## Caenorhabditis elegans dhs-12 (DeHydrogenases, Short chain)

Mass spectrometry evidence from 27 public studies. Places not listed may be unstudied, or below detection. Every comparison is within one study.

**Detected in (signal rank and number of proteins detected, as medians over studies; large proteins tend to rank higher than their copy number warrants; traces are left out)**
- dauer larva [rank 330 of 3100 (1 study)]
- whole body [rank 520 of 4700 (7 studies, 290 to 850)]
- embryo [rank 390 of 1900 (1 study)]
- larva [rank 600 of 3300 (1 study)]
- whole animal [rank 750 of 4700 (4 studies, 340 to 950)]
- whole worm [rank 480 of 1400 (1 study)]
- whole organism [rank 900 of 4100 (6 studies, 290 to 1600)]
- germline [rank 400 of 720 (1 study)]
- gonad [rank 830 of 2500 (1 study)]
- adult worm [rank 750 of 2100 (1 study)]
- intestine [rank 1000 of 2100 (1 study)]
- young adult [rank 1900 of 5200 (2 studies, 1200 to 2600)]

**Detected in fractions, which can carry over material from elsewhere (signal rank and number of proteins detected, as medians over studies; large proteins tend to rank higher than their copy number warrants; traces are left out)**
- whole-animal lysate, soluble fraction [rank 400 of 4000 (1 study)]
- whole-animal lysate, insoluble fraction [rank 380 of 2700 (1 study)]
- whole animal, insoluble fraction [rank 930 of 3900 (1 study)]

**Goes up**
- adult day 10 vs adult day 1 [single whole adult Caenorhabditis elegans worms]: 2× (n=10)
- adult day 5 vs adult day 1 [single whole adult Caenorhabditis elegans worms]: 1.8× (n=11)

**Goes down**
- L3 larvae (exiting dauer) vs dauer larvae [whole daf-2(e1370) mutant Caenorhabditis elegans larvae]: 2.7× (n=3)
- day 6 vs day 0, wild type [insoluble protein aggregates from Caenorhabditis elegans]: 1.8× (n=3)

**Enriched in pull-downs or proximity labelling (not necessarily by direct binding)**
- anti-Lys48-linked polyubiquitin IP vs anti-FLAG control IP [immunoprecipitates from wild-type Caenorhabditis elegans at day 5 of adulthood]: 14× (n=3)